**Klebsiella pneumoniae Small ribosomal subunit protein uS3 (rpsC)**

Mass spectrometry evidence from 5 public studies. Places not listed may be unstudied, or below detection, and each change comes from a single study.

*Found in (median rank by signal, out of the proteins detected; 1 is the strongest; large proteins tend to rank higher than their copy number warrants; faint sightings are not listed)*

cultured cells — rank 33 of 1700 (5 studies, 5 to 390)

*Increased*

lyophilized vs flash-frozen cell pellets before bead-beating — cultured Klebsiella pneumoniae multi-drug resistant clinical isolate KC32 cells grown in LB broth — 7× (n=5)
lyophilized vs flash-frozen cell pellets before bead-beating — cultured Klebsiella pneumoniae multi-drug resistant clinical isolate KC89 cells grown in LB broth — 5.4× (n=3)